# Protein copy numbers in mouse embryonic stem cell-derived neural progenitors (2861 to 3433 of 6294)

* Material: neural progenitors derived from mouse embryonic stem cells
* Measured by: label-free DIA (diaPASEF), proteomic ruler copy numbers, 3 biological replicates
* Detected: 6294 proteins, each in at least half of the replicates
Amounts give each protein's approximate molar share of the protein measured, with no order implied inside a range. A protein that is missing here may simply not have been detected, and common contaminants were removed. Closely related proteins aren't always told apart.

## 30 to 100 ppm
gene	protein
Abraxas2	BRISC complex subunit Abraxas 2
Acsf2	Medium-chain acyl-CoA ligase ACSF2, mitochondrial
Ahcyl2/Ahcyl1	Putative adenosylhomocysteinase 3
Anapc10	Anaphase-promoting complex subunit 10
Armcx3	Armadillo repeat-containing X-linked protein 3
Atxn2l	Ataxin-2-like protein
Babam1	BRISC and BRCA1-A complex member 1
Bcat2	Branched-chain-amino-acid aminotransferase, mitochondrial
Borcs7	BLOC-1-related complex subunit 7
Brd3	Bromodomain-containing protein 3
Camlg	Guided entry of tail-anchored proteins factor CAMLG
Ccar1	Cell division cycle and apoptosis regulator protein 1
Cdkn1c	Cyclin-dependent kinase inhibitor 1C
Cenpq	Centromere protein Q
Cep55	Centrosomal protein of 55 kDa
Cnot7	CCR4-NOT transcription complex subunit 7
Cul2	Cullin-2
Cyfip1	Cytoplasmic FMR1-interacting protein 1
D2hgdh	D-2-hydroxyglutarate dehydrogenase, mitochondrial
Ddx24	ATP-dependent RNA helicase DDX24
Dvl2	Segment polarity protein dishevelled homolog DVL-2
Eef1akmt2	EEF1A lysine methyltransferase 2
Eif2b5	Translation initiation factor eIF2B subunit epsilon
Erlin1	Erlin-1
Faim	Fas apoptotic inhibitory molecule 1
Fam3c	Protein FAM3C
Galm	Galactose mutarotase
Gclc	Glutamate--cysteine ligase catalytic subunit
Gnpda2	Glucosamine-6-phosphate deaminase 2
Gns	N-acetylglucosamine-6-sulfatase
Golga7	Golgin subfamily A member 7
Golph3l	Golgi phosphoprotein 3-like
Gpc3	Glypican-3
Hexa	Beta-hexosaminidase subunit alpha
Hgh1	Protein HGH1 homolog
Hspa4l	Heat shock 70 kDa protein 4L
Ikbip	Inhibitor of nuclear factor kappa-B kinase-interacting protein
Itm2c	Integral membrane protein 2C
Kif22	Kinesin-like protein KIF22
Lhpp	Phospholysine phosphohistidine inorganic pyrophosphate phosphatase
Llgl1	Lethal(2) giant larvae protein homolog 1
Ly6h	Lymphocyte antigen 6H
Mapk12	Mitogen-activated protein kinase 12
Mettl26	Methyltransferase-like 26
Mfge8	Lactadherin
Minpp1	Multiple inositol polyphosphate phosphatase 1
Mrpl30	Large ribosomal subunit protein uL30m
Nr2f2/Nr2f1	COUP transcription factor 2
Nvl	Nuclear valosin-containing protein-like
Pals2	Protein PALS2
Pdcd11	Protein RRP5 homolog
Pdcd6ip	Programmed cell death 6-interacting protein
Pdlim5	PDZ and LIM domain protein 5
Pelo	Protein pelota homolog
Polb	DNA polymerase beta
Ppm1l	Protein phosphatase 1L
Prkacb	cAMP-dependent protein kinase catalytic subunit beta
Prmt3	Protein arginine N-methyltransferase 3
Prmt7	Protein arginine N-methyltransferase 7
Prune1	Exopolyphosphatase PRUNE1
Ptcd3	Small ribosomal subunit protein mS39
QNG1	Queuosine 5'-phosphate N-glycosylase/hydrolase
Rap2c	Ras-related protein Rap-2c
Rnf113a2	Ring finger protein 113A2
Scd2/Scd1	Stearoyl-CoA desaturase 2
Scly	Selenocysteine lyase
Sec23b	Protein transport protein Sec23B
Sec62	Translocation protein SEC62
Septin10	Septin-10
Septin3	Neuronal-specific septin-3
Smc1a	Structural maintenance of chromosomes protein 1A
Stx5	Syntaxin-5
Taf15	TAF15 RNA polymerase II, TATA box binding protein (TBP)-associated factor
Tpx2	Targeting protein for Xklp2
Trappc6b	Trafficking protein particle complex subunit 6B
Txndc15	Thioredoxin domain-containing protein 15
Ubap1	Ubiquitin-associated protein 1
Ung	Uracil-DNA glycosylase
Vps4a	Vacuolar protein sorting-associated protein 4A
Wdr3	WD repeat-containing protein 3
Xpo5	Exportin-5
Zc3h18	Zinc finger CCCH domain-containing protein 18
Zcchc8	Zinc finger CCHC domain-containing protein 8
Zfr	Zinc finger RNA-binding protein

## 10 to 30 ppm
symbol	protein
0610012G03Rik	RIKEN cDNA 0610012G03 gene
Aasdhppt	L-aminoadipate-semialdehyde dehydrogenase-phosphopantetheinyl transferase
Abhd10	Palmitoyl-protein thioesterase ABHD10, mitochondrial
Abhd12	Lysophosphatidylserine lipase ABHD12
Abi1	Abl interactor 1
Abi2	Abl interactor 2
Abitram	Protein Abitram
Acp2	Lysosomal acid phosphatase
Acsl3	Fatty acid CoA ligase Acsl3
Acsl4	Long-chain-fatty-acid--CoA ligase 4
Actbl2	Beta-actin-like protein 2
Adnp	Activity-dependent neuroprotector homeobox protein
Afg2a	ATPase family gene 2 protein homolog A
Ago2	Protein argonaute-2
Agpat4	1-acyl-sn-glycerol-3-phosphate acyltransferase delta
Agpat5	1-acyl-sn-glycerol-3-phosphate acyltransferase epsilon
Aldh3a2	Aldehyde dehydrogenase family 3 member A2
Aldh4a1	Delta-1-pyrroline-5-carboxylate dehydrogenase, mitochondrial
Aldh6a1	Methylmalonate-semialdehyde/malonate-semialdehyde dehydrogenase [acylating], mitochondrial
Alkbh5	RNA demethylase ALKBH5
Amfr	E3 ubiquitin-protein ligase AMFR
Ammecr1	Nuclear protein AMMECR1
Ammecr1l	AMMECR1-like protein
Anapc2	Anaphase-promoting complex subunit 2
Anapc5	Anaphase-promoting complex subunit 5
Ankrd10	Ankyrin repeat domain-containing protein 10
Ankrd13a	Ankyrin repeat domain-containing protein 13A
Anxa4	Annexin A4
Anxa7	Annexin A7
Ap1g1	AP-1 complex subunit gamma-1
Ap2a1	AP-2 complex subunit alpha-1
Ap3s2	AP-3 complex subunit sigma-2
Apmap	Adipocyte plasma membrane-associated protein
Arhgef2	Rho guanine nucleotide exchange factor 2
Arhgef7	Rho guanine nucleotide exchange factor 7
Arid3b	AT-rich interactive domain-containing protein 3B
Arih1	E3 ubiquitin-protein ligase ARIH1
Atat1	Alpha-tubulin N-acetyltransferase 1
Atp2b1	Plasma membrane calcium-transporting ATPase 1
Atpaf1	ATP synthase mitochondrial F1 complex assembly factor 1
Atpaf2	ATP synthase mitochondrial F1 complex assembly factor 2
Aven	Cell death regulator Aven
B9d2	B9 domain-containing protein 2
Bbc3	Bcl-2-binding component 3
Bckdk	Branched-chain alpha-ketoacid dehydrogenase kinase
Bcl10	B-cell lymphoma/leukemia 10
Bcl2l11	Bcl-2-like protein 11
Bloc1s3	Biogenesis of lysosome-related organelles complex 1 subunit 3
Bloc1s5	Biogenesis of lysosome-related organelles complex 1 subunit 5
Bms1	BMS1 homolog, ribosome assembly protein (Yeast)
Brms1	Breast cancer metastasis-suppressor 1 homolog
Btbd17	BTB/POZ domain-containing protein 17
Camk2g	Calcium/calmodulin-dependent protein kinase type II subunit gamma
Carnmt1	Carnosine N-methyltransferase
Ccdc59	Thyroid transcription factor 1-associated protein 26
Ccdc6	Coiled-coil domain-containing protein 6
Ccnh	Cyclin-H
Ccz1	Vacuolar fusion protein CCZ1 homolog
Cd2ap	CD2-associated protein
Cdc40	Pre-mRNA-processing factor 17
Cdca3	Cell division cycle-associated protein 3
Cdk11b	Cyclin-dependent kinase 11B
Cdk5	Cyclin-dependent kinase 5
Cebpz	CCAAT/enhancer-binding protein zeta
Cep20	Centrosomal protein 20
Cfap36	Cilia- and flagella-associated protein 36
Champ1	Chromosome alignment-maintaining phosphoprotein 1
Chd4	Chromodomain-helicase-DNA-binding protein 4
Chm	Rab proteins geranylgeranyltransferase component A 1
Ciao1	Probable cytosolic iron-sulfur protein assembly protein CIAO1
Cip2a	Protein CIP2A
Ckap5	Cytoskeleton-associated protein 5
Clpb	Mitochondrial disaggregase
Clptm1	Putative lipid scramblase CLPTM1
Clpx	ATP-dependent clpX-like chaperone, mitochondrial
Cnot3	CCR4-NOT transcription complex subunit 3
Cog7	Conserved oligomeric Golgi complex subunit 7
Coil	Coilin
Commd1	COMM domain-containing protein 1
Comt	Catechol O-methyltransferase
Coprs	Coordinator of PRMT5 and differentiation stimulator
Cpox	Oxygen-dependent coproporphyrinogen-III oxidase, mitochondrial
Cpt2	Carnitine O-palmitoyltransferase 2, mitochondrial
Creg1	Protein CREG1
Creld2	Protein disulfide isomerase Creld2
Ctc1	CST complex subunit CTC1
Ctdp1	RNA polymerase II subunit A C-terminal domain phosphatase
Cth	Cystathionine gamma-lyase
Ctsl	Procathepsin L
Cuedc2	CUE domain-containing protein 2
Cul4b	Cullin-4B
Cul5	Cullin-5
Custos	Protein CUSTOS
Cwc25	Pre-mRNA-splicing factor CWC25 homolog
Cyb5r4	Cytochrome b5 reductase 4
Cyp20a1	Cytochrome P450 20A1
Dars2	Aspartate--tRNA ligase, mitochondrial
Ddx20	Probable ATP-dependent RNA helicase DDX20
Ddx41	Probable ATP-dependent RNA helicase DDX41
Ddx52	Probable ATP-dependent RNA helicase DDX52
Dennd10	DENN domain-containing protein 10
Dguok	Deoxyguanosine kinase, mitochondrial
Dhcr24	Delta(24)-sterol reductase
Dnaaf5	Dynein axonemal assembly factor 5
Dnajc5	DnaJ homolog subfamily C member 5
Dnm2	Dynamin-2
Dnttip1	Deoxynucleotidyltransferase terminal-interacting protein 1
Dph5	Diphthine methyl ester synthase
E2f4	Transcription factor E2F4
Ecd	Protein ecdysoneless homolog
Echdc2	Enoyl-CoA hydratase domain-containing protein 2, mitochondrial
Eef1akmt4	EEF1A lysine methyltransferase 4
Eefsec	Selenocysteine-specific elongation factor
Elovl5	Very long chain fatty acid elongase 5
Emc10	ER membrane protein complex subunit 10
Eml2	Echinoderm microtubule-associated protein-like 2
Eml4	Echinoderm microtubule-associated protein-like 4
Epb41l2	Band 4.1-like protein 2
Eps15l1	Epidermal growth factor receptor substrate 15-like 1
Ergic3	Endoplasmic reticulum-Golgi intermediate compartment protein 3
Eri1	3'-5' exoribonuclease 1
Erich1	Glutamate-rich 1
Ermp1	Endoplasmic reticulum metallopeptidase 1
Exog	Nuclease EXOG, mitochondrial
Exosc10	Exosome complex component 10
Fadd	FAS-associated death domain protein
Fam118a	Protein FAM118A
Fam177a1	Protein FAM177A1
Fbxl20	F-box/LRR-repeat protein 20
Fbxo3	F-box only protein 3
Fdxr	NADPH:adrenodoxin oxidoreductase, mitochondrial
Fermt2	Fermitin family homolog 2
Fiz1	Flt3-interacting zinc finger protein 1
Fmr1	Fragile X messenger ribonucleoprotein 1
Fstl1	Follistatin-related protein 1
Ftsj1	tRNA (cytidine(32)/guanosine(34)-2'-O)-methyltransferase
Fuca1	Tissue alpha-L-fucosidase
Fzd7	Frizzled-7
Gap43	Neuromodulin
Gapvd1	GTPase-activating protein and VPS9 domain-containing protein 1
Gatad2b	Transcriptional repressor p66-beta
Gcn1	Stalled ribosome sensor GCN1
Get1	Guided entry of tail-anchored proteins factor 1
Gga2	ADP-ribosylation factor-binding protein GGA2
Ggh	Gamma-glutamyl hydrolase
Gmnn	Geminin
Gne	Bifunctional UDP-N-acetylglucosamine 2-epimerase/N-acetylmannosamine kinase
Gnl1	Guanine nucleotide-binding protein-like 1
Gpalpp1	GPALPP motifs-containing protein 1
Gpc1	Glypican-1
Gpn3	GPN-loop GTPase 3
Gsk3a	Glycogen synthase kinase-3 alpha
Gss	Glutathione synthetase
Gtf3c4	General transcription factor 3C polypeptide 4
Gulp1	PTB domain-containing engulfment adapter protein 1
Haus1	HAUS augmin-like complex subunit 1
Haus5	HAUS augmin-like complex subunit 5
Hbs1l	HBS1-like protein
Hdac3	Histone deacetylase 3
Heatr1	HEAT repeat-containing protein 1
Hexb	Beta-hexosaminidase subunit beta
Hibch	3-hydroxyisobutyryl-CoA hydrolase, mitochondrial
Hoxc6	Homeobox protein Hox-C6
Hsdl2	Hydroxysteroid dehydrogenase-like protein 2
Hspbap1	HSPB1-associated protein 1
Htatsf1	17S U2 SnRNP complex component HTATSF1
Htra2	Serine protease HTRA2, mitochondrial
Hus1	Checkpoint protein HUS1
Iba57	Iron-sulfur cluster assembly factor IBA57, mitochondrial
Ifrd2	Interferon-related developmental regulator 2
Ift20	Intraflagellar transport protein 20 homolog
Igdcc3	Immunoglobulin superfamily DCC subclass member 3
Ina	Alpha-internexin
Ints14	Integrator complex subunit 14
Ivd	Isovaleryl-CoA dehydrogenase, mitochondrial
Kctd15	BTB/POZ domain-containing protein KCTD15
Kifbp	KIF-binding protein
Klc2	Kinesin light chain 2
Klf13	Krueppel-like factor 13
Klhl9	Kelch-like protein 9
Kpna4	Importin subunit alpha-3
Ldah	Lipid droplet-associated hydrolase
Ldb1	LIM domain-binding protein 1
Lemd2	LEM domain-containing protein 2
Leo1	RNA polymerase-associated protein LEO1
Lgmn	Legumain
Lias	Lipoyl synthase, mitochondrial
Limd1	LIM domain-containing protein 1
Llph	Protein LLP homolog
Lrpprc	Leucine-rich PPR motif-containing protein, mitochondrial
Lrrc20	Leucine-rich repeat-containing protein 20
Lrrfip2	Leucine-rich repeat flightless-interacting protein 2
Lsg1	Large subunit GTPase 1 homolog
Malsu1	Mitochondrial assembly of ribosomal large subunit protein 1
Mapk8	Mitogen-activated protein kinase 8
Mapkapk5	MAP kinase-activated protein kinase 5
Mavs	Mitochondrial antiviral-signaling protein
Mcu	Calcium uniporter protein, mitochondrial
Meak7	MTOR-associated protein MEAK7
Mecp2	Methyl-CpG-binding protein 2
Med29	Mediator of RNA polymerase II transcription subunit 29
Med6	Mediator of RNA polymerase II transcription subunit 6
Mepce	7SK snRNA methylphosphate capping enzyme
Metap2	Methionine aminopeptidase 2
Mettl16	RNA N(6)-adenosine-methyltransferase METTL16
Mettl2	tRNA N(3)-cytidine methyltransferase METTL2
Mettl9	Protein-L-histidine N-pros-methyltransferase
Mex3a	Mex3 RNA-binding family member A
Mfn1	Mitofusin-1
Mkrn2	E3 ubiquitin-protein ligase makorin-2
Mlst8	Target of rapamycin complex subunit LST8
Mre11	Double-strand break repair protein MRE11
Mrpl2	Large ribosomal subunit protein uL2m
Mrpl3	Large ribosomal subunit protein uL3m
Mrpl32	Large ribosomal subunit protein bL32m
Mrps18a	Large ribosomal subunit protein mL66
Mrps18b	Small ribosomal subunit protein mS40
Mrps30	Large ribosomal subunit protein mL65
Mrps31	Small ribosomal subunit protein mS31
Mtarc2	Mitochondrial amidoxime reducing component 2
Mtmr2	Phosphatidylinositol-3,5-bisphosphate 3-phosphatase MTMR2
Mxra7	Matrix-remodeling-associated protein 7
Myh9	Myosin-9
Myo1b	Unconventional myosin-Ib
Naa25	N-alpha-acetyltransferase 25, NatB auxiliary subunit
Naa35	N-alpha-acetyltransferase 35, NatC auxiliary subunit
Nadk2	NAD kinase 2, mitochondrial
Ncapd2	Condensin complex subunit 1
Ncbp3	Nuclear cap-binding protein subunit 3
Ncstn	Nicastrin
Ndc1	Nucleoporin NDC1
Nde1	Nuclear distribution protein nudE homolog 1
Ndufv3	Complex I-9kD
Nek9	Serine/threonine-protein kinase Nek9
Nelfb	Negative elongation factor B
Nfatc2ip	NFATC2-interacting protein
Nfs1	Cysteine desulfurase
Nipsnap2	Protein NipSnap homolog 2
Nisch	Nischarin
Nit1	Deaminated glutathione amidase
Nkapd1	NKAP domain-containing 1
Nln	Neurolysin, mitochondrial
Nol11	Nucleolar protein 11
Nol4l	Nucleolar protein 4-like
Nol6	Nucleolar protein 6
Nomo1	BOS complex subunit NOMO1
Nop9	Nucleolar protein 9
Nptn	Neuroplastin
Nrbp1	Nuclear receptor-binding protein
Nrdc	Nardilysin
Nsl1	Kinetochore-associated protein NSL1 homolog
Nt5c2	Cytosolic purine 5'-nucleotidase
Nt5c3a	Cytosolic 5'-nucleotidase 3A
Nudt1	Oxidized purine nucleoside triphosphate hydrolase
Nudt16	U8 snoRNA-decapping enzyme
Nufip2	FMR1-interacting protein NUFIP2
Nup133	Nuclear pore complex protein Nup133
Nup155	Nuclear pore complex protein Nup155
Nup98	Nuclear pore complex protein Nup98-Nup96
Ogdhl	Ogdhl protein
Paat	ATPase PAAT
Pak4	Serine/threonine-protein kinase PAK 4
Paox	Peroxisomal N(1)-acetyl-spermine/spermidine oxidase
Parn	Poly(A)-specific ribonuclease PARN
Patz1	POZ (BTB) and AT hook-containing zinc finger 1
Pawr	PRKC apoptosis WT1 regulator protein
Pcyt2	Ethanolamine-phosphate cytidylyltransferase
Pds5b	Sister chromatid cohesion protein PDS5 homolog B
Pex5	Peroxisomal targeting signal 1 receptor
Pfkm	ATP-dependent 6-phosphofructokinase, muscle type
Pgpep1	Pyroglutamyl-peptidase 1
Phf10	PHD finger protein 10
Picalm	Phosphatidylinositol-binding clathrin assembly protein
Pigk	GPI-anchor transamidase
Pip4k2a/Pip4k2b	Phosphatidylinositol 5-phosphate 4-kinase type-2 alpha
Pipox	Peroxisomal sarcosine oxidase
Pisd	Phosphatidylserine decarboxylase proenzyme, mitochondrial
Pkn2	Serine/threonine-protein kinase N2
Plekhf1	Pleckstrin homology domain-containing family F member 1
Plk1	Serine/threonine-protein kinase PLK1
Pmm1	Phosphomannomutase 1
Pnpo	Pyridoxine-5'-phosphate oxidase
Pnpt1	Polyribonucleotide nucleotidyltransferase 1, mitochondrial
Poglut2	Protein O-glucosyltransferase 2
Polr1e	DNA-directed RNA polymerase I subunit RPA49
Polr1g	DNA-directed RNA polymerase I subunit RPA34
Polr2b	DNA-directed RNA polymerase II subunit RPB2
Polr2m	DNA-directed RNA polymerase II subunit GRINL1A
Polr3g	DNA-directed RNA polymerase III subunit RPC7
Pou2f1	POU domain, class 2, transcription factor 1
Ppfia1	Ppfia1 protein
Ppif	Peptidyl-prolyl cis-trans isomerase F, mitochondrial
Ppil2	RING-type E3 ubiquitin-protein ligase PPIL2
Ppil4	Peptidyl-prolyl cis-trans isomerase-like 4
Ppp1r11	E3 ubiquitin-protein ligase PPP1R11
Ppp1r12a	Protein phosphatase 1 regulatory subunit 12A
Ppp3cb/Ppp3ca	Serine/threonine-protein phosphatase 2B catalytic subunit beta isoform
Prkag1	5'-AMP-activated protein kinase subunit gamma-1
Prkar2b	cAMP-dependent protein kinase type II-beta regulatory subunit
Prmt9	Protein arginine N-methyltransferase 9
Prom1	Prominin-1
Prp4k	Serine/threonine-protein kinase PRP4 homolog
Prrc2c	Protein PRRC2C
Ptgr3	Prostaglandin reductase-3
Ptk2	Focal adhesion kinase 1
Pum1	Pumilio homolog 1
Pura	Transcriptional activator protein Pur-alpha
Pus10	tRNA pseudouridine synthase Pus10
Pygb	Glycogen phosphorylase, brain form
Q8C5K5	Uncharacterized protein CXorf38 homolog
Qsox2	Sulfhydryl oxidase 2
Rab2b	Ras-related protein Rab-2B
Rab31	Ras-related protein Rab-31
Rab33b	Ras-related protein Rab-33B
Rab3a	Ras-related protein Rab-3A
Rabep2	Rab GTPase-binding effector protein 2
Rabepk	Rab9 effector protein with kelch motifs
Rabggta	Geranylgeranyl transferase type-2 subunit alpha
Rabggtb	Geranylgeranyl transferase type-2 subunit beta
Rabl2	Rab-like protein 2A
Rabl6	Rab-like protein 6
Racgap1	Rac GTPase-activating protein 1
Rap1gds1	Rap1 GTPase-GDP dissociation stimulator 1
Rbbp5	Retinoblastoma-binding protein 5
Rbfox2	RNA binding protein fox-1 homolog 2
Rbm26	RNA-binding protein 26
Rbm28	RNA-binding protein 28
Rbms2	RNA-binding motif, single-stranded-interacting protein 2
Rcor1	REST corepressor 1
Renbp	N-acylglucosamine 2-epimerase
Resf1	Retroelement silencing factor 1
Retreg3	Reticulophagy regulator 3
Rfxap	Regulatory factor X-associated protein
Rhob	Rho-related GTP-binding protein RhoB
Rhog	Rho-related GTP-binding protein RhoG
Rhot1	Mitochondrial Rho GTPase 1
Rilpl1	RILP-like protein 1
Riok1	Serine/threonine-protein kinase RIO1
Rngtt	mRNA-capping enzyme
Rpp25l	Ribonuclease P protein subunit p25-like protein
Rpusd2	Pseudouridylate synthase RPUSD2
Rrp12	RRP12-like protein
Rrp8	Ribosomal RNA-processing protein 8
Rtf2	Replication termination factor 2
Rtl8b	CAAX box 1 homolog A (Human)
Samd4b	Protein Smaug homolog 2
Sap30l	Histone deacetylase complex subunit SAP30L
Sars2	Serine--tRNA ligase, mitochondrial
Sbf1	Myotubularin-related protein 5
Scamp2	Secretory carrier-associated membrane protein 2
Scamp3	Secretory carrier-associated membrane protein 3
Scrn1	Secernin-1
Sdad1	Protein SDA1 homolog
Sec22a	Vesicle-trafficking protein SEC22a
Sec23a	Protein transport protein Sec23A
Sec63	Translocation protein SEC63 homolog
Selenom	Selenoprotein M
Senp8	Sentrin-specific protease 8
Serpinb6	Serpin B6
Sgf29	SAGA-associated factor 29
Sgtb	Small glutamine-rich tetratricopeptide repeat-containing protein beta
Sh3pxd2b	SH3 and PX domain-containing protein 2B
Shoc2	Leucine-rich repeat protein SHOC-2
Sigmar1	Sigma non-opioid intracellular receptor 1
Sike1	Suppressor of IKBKE 1
Sin3a	Paired amphipathic helix protein Sin3a
Sinhcaf	SIN3-HDAC complex-associated factor
Ska1	SKA complex subunit 1
Slc25a17	Peroxisomal membrane protein PMP34
Slc25a20	Mitochondrial carnitine/acylcarnitine carrier protein
Slc25a22	Mitochondrial glutamate carrier 1
Slc25a24	Mitochondrial adenyl nucleotide antiporter SLC25A24
Slc25a36	Solute carrier family 25 member 36
Slc35b2	Adenosine 3'-phospho 5'-phosphosulfate transporter 1
Slc7a6os	Probable RNA polymerase II nuclear localization protein SLC7A6OS
Smad4	Mothers against decapentaplegic homolog 4
Smarcd2	SWI/SNF-related matrix-associated actin-dependent regulator of chromatin subfamily D member 2
Smpd2	Sphingomyelin phosphodiesterase 2
Sntb2	Beta-2-syntrophin
Snx17	Sorting nexin-17
Snx18	Sorting nexin-18
Snx27	Sorting nexin-27
Sptbn2	Spectrin beta chain
Sptlc2	Serine palmitoyltransferase 2
Sqle	Squalene monooxygenase
Sqstm1	Sequestosome-1
Sra1	Steroid receptor RNA activator 1
Srpra	Signal recognition particle receptor subunit alpha
Ssbp1	Single-stranded DNA-binding protein, mitochondrial
Stk3	Serine/threonine-protein kinase 3
Stk38	Serine/threonine-protein kinase 38
Stom	Stomatin
Strn4	Striatin-4
Stt3b	Dolichyl-diphosphooligosaccharide--protein glycosyltransferase subunit STT3B
Stx18	Syntaxin-18
Stx4	Syntaxin-4
Stx6	Syntaxin-6
Stxbp4	Syntaxin-binding protein 4
Sufu	Suppressor of fused homolog
Sugp1	SURP and G-patch domain-containing protein 1
Supt5h	Transcription elongation factor SPT5
Supt7l	STAGA complex 65 subunit gamma
Surf1	Surfeit locus protein 1
Suz12	Polycomb protein Suz12
Sympk	Symplekin
Tab1	TGF-beta-activated kinase 1 and MAP3K7-binding protein 1
Taco1	Translational activator of cytochrome c oxidase 1
Tada3	Transcriptional adapter 3
Taf10	Transcription initiation factor TFIID subunit 10
Tagln	Transgelin
Taok1	Serine/threonine-protein kinase TAO1
Tars2	Threonine--tRNA ligase, mitochondrial
Tatdn1	Deoxyribonuclease TATDN1
Tbce	Tubulin-specific chaperone E
Tbl1x	F-box-like/WD repeat-containing protein TBL1X
Tbl2	Transducin beta-like protein 2
Tcf7l1	Transcription factor 7-like 1
Tdp1	Tyrosyl-DNA phosphodiesterase 1
Terf1	Telomeric repeat-binding factor 1
Tex10	Testis-expressed protein 10
Tfdp1	Transcription factor Dp-1
Tgif2	Homeobox protein TGIF2
Thoc5	THO complex subunit 5 homolog
Tigar	Fructose-2,6-bisphosphatase TIGAR
Tinf2	TERF1-interacting nuclear factor 2
Tjp2	Tight junction protein 2
Tk2	Thymidine kinase 2, mitochondrial
Tle3	Transducin-like enhancer protein 3
Tle5	TLE family member 5
Tm9sf4	Transmembrane 9 superfamily member 4
Tmem205	Transmembrane protein 205
Tmem256	Transmembrane protein 256
Tmub1	Transmembrane and ubiquitin-like domain-containing protein 1
Toe1	Target of EGR1 protein 1
Tom1	Target of Myb1 membrane trafficking protein
Tor1aip1	Torsin-1A-interacting protein 1
Tox4	TOX high mobility group box family member 4
Trabd	TraB domain-containing protein
Trappc2l	Trafficking protein particle complex subunit 2-like protein
Trmt1	tRNA (guanine(26)-N(2))-dimethyltransferase
Trmt10c	tRNA methyltransferase 10 homolog C
Trmt2a	tRNA (uracil-5-)-methyltransferase homolog A
Tsc22d1	TSC22 domain family protein 1
Tspan13	Tetraspanin-13
Tssc4	U5 small nuclear ribonucleoprotein TSSC4
Tubb4a	Tubulin beta-4A chain
Tusc3	Dolichyl-diphosphooligosaccharide--protein glycosyltransferase subunit TUSC3
Twf2	Twinfilin-2
Uba6	Ubiquitin-like modifier-activating enzyme 6
Ube2t	Ubiquitin-conjugating enzyme E2 T
Ubl7	Ubiquitin-like protein 7
Ubtd2	Ubiquitin domain-containing protein 2
Ubxn2b	UBX domain-containing protein 2B
Uck1	Uridine-cytidine kinase 1
Ufl1	E3 UFM1-protein ligase 1
Ugp2	UTP--glucose-1-phosphate uridylyltransferase
Uri1	Unconventional prefoldin RPB5 interactor
Usp3	Ubiquitin carboxyl-terminal hydrolase 3
Usp4	Ubiquitin carboxyl-terminal hydrolase 4
Usp47	Ubiquitin carboxyl-terminal hydrolase 47
Usp48	Ubiquitin carboxyl-terminal hydrolase 48
Usp7	Ubiquitin carboxyl-terminal hydrolase 7
Vac14	Protein VAC14 homolog
Vezf1	Vascular endothelial zinc finger 1
Vhl	von Hippel-Lindau disease tumor suppressor
Vps45	Vacuolar protein sorting-associated protein 45
Vrk2	Serine/threonine-protein kinase VRK2
Washc1	WASH complex subunit 1
Wbp4	WW domain-binding protein 4
Wdhd1	WD repeat and HMG-box DNA-binding protein 1
Wdr4	tRNA (guanine-N(7)-)-methyltransferase non-catalytic subunit WDR4
Wdr45b	WD repeat domain phosphoinositide-interacting protein 3
Wdr70	WD repeat-containing protein 70
Wdr76	WD repeat-containing protein 76
Xpnpep3	Xaa-Pro aminopeptidase 3
Xpo4	Exportin-4
Xpot	Exportin-T
Xrcc1	DNA repair protein XRCC1
Xrcc4	DNA repair protein XRCC4
Xxylt1	Xyloside xylosyltransferase 1
Yif1b	Protein YIF1B
Zc2hc1a	Zinc finger C2HC domain-containing protein 1A
Zc3h14	Zinc finger CCCH domain-containing protein 14
Znf280c	Zinc finger protein 280C
Znf48	Zinc finger protein 48
Znf771	Zinc finger protein 771
Znf830	Zinc finger protein 830
Znhit6	Box C/D snoRNA protein 1
Zyx	Zyxin